# Liver free amino acids after 8 weeks of endurance training in adult male F344 rats

Six-month-old male Fischer 344 rats either trained on a treadmill five days a week for eight weeks, at about 70% of maximal oxygen uptake, or were placed on a stationary treadmill as sedentary controls. Liver free amino acids and related amines were then measured by targeted LC-MS/MS with isotope-labelled standards. The liver handles amino-acid nitrogen from muscle and supplies glucose during exercise, partly by turning amino acids into glucose.

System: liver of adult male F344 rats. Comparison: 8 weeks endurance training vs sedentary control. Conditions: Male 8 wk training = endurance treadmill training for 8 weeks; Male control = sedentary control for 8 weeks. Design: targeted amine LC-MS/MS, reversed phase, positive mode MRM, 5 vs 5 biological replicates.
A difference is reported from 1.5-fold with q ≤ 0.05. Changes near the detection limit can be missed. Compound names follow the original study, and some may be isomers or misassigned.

Of 34 compounds tested, none was higher and 1 lower in “Male 8 wk training” than in “Male control”.

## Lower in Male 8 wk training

| Molecule | Fold | Replicates agreeing |
| --- | --- | --- |
| Glutamic acid | 1.6x | 5/5 |

Glutamate, a central hub of hepatic transamination and urea-cycle nitrogen supply, is lower in the livers of trained males. The shift is seen consistently across the trained males but not in the trained females.